== Neuron navigator 3 (Nav3), Mus musculus [Q80TN7] ==

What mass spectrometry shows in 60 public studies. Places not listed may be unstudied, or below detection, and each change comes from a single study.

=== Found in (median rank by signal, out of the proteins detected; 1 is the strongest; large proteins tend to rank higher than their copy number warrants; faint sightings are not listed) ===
- IMG microglial cells | no. 1900 of 8300 (1 study)
- primary neurons | no. 2500 of 9200 (1 study)
- ML-1 cells | no. 2300 of 7000 (1 study)
- cortical neurons | no. 2200 of 5800 (6 studies, 810 to 4100)
- cerebral cortex | no. 2400 of 6800 (4 studies, 1600 to 4000)
- cortex | no. 2400 of 6700 (1 study)
- dentate gyrus | no. 2000 of 4700 (1 study)
- hippocampus | no. 2500 of 6800 (6 studies, 1900 to 4400)
- cortical neurons (Mus musculus with West Nile virus) | no. 2100 of 4800 (1 study)
- cortical GFP-negative cells | no. 1900 of 3900 (2 studies, 1800 to 2100)
- MH22a cells | no. 2500 of 6300 (1 study)
- prefrontal cortex | no. 2600 of 6400 (1 study)
- adipose tissue | no. 2900 of 6500 (1 study)
- cultured hippocampal neurons | no. 2600 of 4400 (1 study)
- NIH-3T3 cells | no. 3200 of 6200 (2 studies, 1900 to 4400)
- striatum | no. 4100 of 8300 (2 studies, 3400 to 4800)
- hippocampal neurons | no. 3900 of 7300 (2 studies, 3800 to 4100)
- embryonic cerebral cortex | no. 3500 of 5300 (1 study)
- embryo head | no. 4100 of 7400 (1 study)
- brain | no. 3900 of 6600 (11 studies, middle half 1700 to 4500)
- microglia | no. 4500 of 7400 (1 study)
- B16-F10 cells | no. 4700 of 7400 (1 study)
- thalamus | no. 5700 of 8800 (1 study)

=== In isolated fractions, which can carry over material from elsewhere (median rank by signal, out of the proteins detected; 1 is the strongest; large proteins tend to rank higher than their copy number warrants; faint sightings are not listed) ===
- cerebral cortex, synaptoneurosomes | no. 1300 of 8600 (1 study)

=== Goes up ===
- kidney of C57BL/6J mice | 4 weeks vs 1 week of age | 2-fold (n=10)
- mouse MH22a hepatoma cells | tirapazamine-resistant subline (kept in 5 µM tirapazamine) vs parental line | 1.6-fold (n=3)
- sorted male germ cells from mouse testis | zygotene vs leptotene spermatocytes | quantified only in Zygotene (n=3)

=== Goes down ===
- brain of C57BL/6J mice | 4 weeks vs 1 week of age | 2.1-fold (n=9)

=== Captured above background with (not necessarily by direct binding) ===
- streptavidin pull-downs of biotinylated proteins from cortex of adult mice with astrocyte-specific AAV expression | astrocyte TurboID pull-down vs tdTomato control pull-down, both LPS-injected | quantified only in TurboID LPS (n=3)
- streptavidin pull-downs from somatosensory cortex of Tlx3-Cre mice (layer 5 IT neurons) | PSD-targeted TurboID vs no TurboID | quantified only in Tlx3 PSD (n=2)
- streptavidin pull-downs from somatosensory cortex of Sim1-Cre mice (layer 5 PT neurons) | PSD-targeted TurboID vs no TurboID | quantified only in Sim1 PSD (n=2)

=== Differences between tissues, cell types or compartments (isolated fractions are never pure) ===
- Mus musculus synaptic membranes | cerebellum vs hippocampus, males | 5.4-fold higher (n=4)
- Mus musculus | GFP-positive interneurons vs GFP-negative cells, both from sham mice | 1.8-fold higher (n=6)

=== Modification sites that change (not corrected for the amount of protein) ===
- S1116 phosphorylation (Q80TN7): 3T3-L1 adipocytes differentiated in culture from fibroblasts | insulin stimulation vs no insulin, both untreated | 2.1-fold lower (n=4)
- S1116 phosphorylation (Q80TN7): cortex of 4-6 week-old mice | TrkC D240A;D242A knock-in vs wild type | 1.3-fold lower (n=4)
- S1116 phosphorylation (Q80TN7): muscle bundles of mice | compound 258 (2 h) vs vehicle (2 h) | 2.5-fold higher (n=5)
- S1116 phosphorylation (Q80TN7): muscle bundles of mice | compound 258 (30 min) vs vehicle (30 min) | 2.2-fold higher (n=5)
- S1140 phosphorylation (Q80TN7): mouse NMuMG mammary epithelial cells stably expressing the indicated construct | Fgfr2 lacking exon 18 overexpression vs GFP | 2.6-fold higher (n=4)
- S1140 phosphorylation (Q80TN7): mouse NMuMG mammary epithelial cells stably expressing the indicated construct | Fgfr2 lacking exon 18 vs full-length Fgfr2 | 2.2-fold higher (n=4)
- S1189 phosphorylation (Q80TN7): 3T3-L1 adipocytes differentiated in culture from fibroblasts | insulin stimulation vs no insulin, both untreated | 1.9-fold lower (n=4)
- S1189 phosphorylation (Q80TN7): mouse 3T3-L1 adipocytes differentiated in culture | chronic insulin vs untreated, both insulin-stimulated | 2.4-fold higher (n=4)
- S1189+S1193 phosphorylation (Q80TN7): cortex of 4-6 week-old mice | TrkC D240A;D242A knock-in vs wild type | 1.6-fold higher (n=4)
- S1192 phosphorylation (Q80TN7): mouse 3T3-L1 adipocytes differentiated in culture | chronic insulin vs untreated, both insulin-stimulated | 3.5-fold higher (n=4)
- S1192 phosphorylation (Q80TN7): mouse 3T3-L1 adipocytes differentiated in culture | dexamethasone vs untreated, both unstimulated | 2.2-fold lower (n=4)
- S1193 phosphorylation (Q80TN7): mouse 3T3-L1 adipocytes differentiated in culture | insulin (100 nM, 10 min) vs no insulin, in control cells | 6.7-fold lower (n=6)
- S1193 phosphorylation (Q80TN7): mouse 3T3-L1 adipocytes differentiated in culture | chronic insulin vs untreated, both insulin-stimulated | 7.7-fold higher (n=4)
- S1193 phosphorylation (Q80TN7): mouse 3T3-L1 adipocytes differentiated in culture | dexamethasone vs untreated, both unstimulated | 3.1-fold lower (n=4)
- S1248 phosphorylation (Q80TN7): mouse 3T3-L1 adipocytes differentiated in culture | chronic insulin vs untreated, both insulin-stimulated | 1.7-fold higher (n=4)
- S1248 phosphorylation (Q80TN7): mouse 3T3-L1 adipocytes differentiated in culture | dexamethasone vs untreated, both insulin-stimulated | 2.6-fold lower (n=4)
- S1248 phosphorylation (Q80TN7): ULK1/ULK2 double knockout mouse embryonic fibroblasts | human ULK1 re-expression vs vector control, both starved in HBSS | 2.6-fold lower (n=5)
- S1248 phosphorylation (Q80TN7): mouse NIH3T3 cell clones stably expressing human Erk1 | day 3 vs day 1 after plating, Erk1 R84H | 3.5-fold lower (n=3)
- S1248 phosphorylation (Q80TN7): mouse NIH3T3 cell clones stably expressing human Erk1 | BVD-523 vs no inhibitor, Erk1 R84S, day 3 | 2.1-fold lower (n=3)
- S1462 and/or S1466 phosphorylation (Q80TN7): 3T3-L1 adipocytes differentiated in culture from fibroblasts | insulin stimulation vs no insulin, both untreated | quantified only in control insulin (n=4)
- S1485 phosphorylation (Q80TN7): mouse NMuMG mammary epithelial cells stably expressing the indicated construct | Fgfr2 lacking exon 18 overexpression vs GFP | quantified only in Fgfr2-dE18 (n=4)
- S1485 phosphorylation (Q80TN7): mouse NMuMG mammary epithelial cells stably expressing the indicated construct | Fgfr2 lacking exon 18 vs full-length Fgfr2 | quantified only in Fgfr2-dE18 (n=4)
- S1539 phosphorylation (Q80TN7): cultured hippocampal neurons from mouse embryos (DIV21) | high KCl (56 mM, 5 min) vs low KCl (5.6 mM, 5 min) | 1.8-fold lower (n=4)
- S1726 phosphorylation (Q80TN7): cortex of 4-6 week-old mice | TrkC D240A;D242A knock-in vs wild type | 1.3-fold lower (n=4)
- S275 phosphorylation (Q80TN7): mouse 3T3-L1 adipocytes differentiated in culture | chronic insulin vs untreated, both insulin-stimulated | 1.5-fold higher (n=4)
- S275 phosphorylation (Q80TN7): mouse 3T3-L1 adipocytes differentiated in culture | dexamethasone vs untreated, both insulin-stimulated | 1.8-fold lower (n=4)
- S275 phosphorylation (Q80TN7): mouse 3T3-L1 adipocytes differentiated in culture | dexamethasone vs untreated, both unstimulated | 2-fold lower (n=4)
- S275 phosphorylation (Q80TN7): quiescent primary lung fibroblasts from mice, grown to confluence in culture | 450 mOsm/l medium vs 350 mOsm/l control, both at 37 °C | 1.5-fold lower (n=2)
- S275 phosphorylation (Q80TN7): quiescent primary lung fibroblasts from mice, grown to confluence in culture | 32 °C vs 37 °C, both in 350 mOsm/l medium | 1.4-fold lower (n=2)
- T1250 phosphorylation (Q80TN7): mouse 3T3-L1 adipocytes differentiated in culture | dexamethasone vs untreated, both unstimulated | 3.8-fold lower (n=4)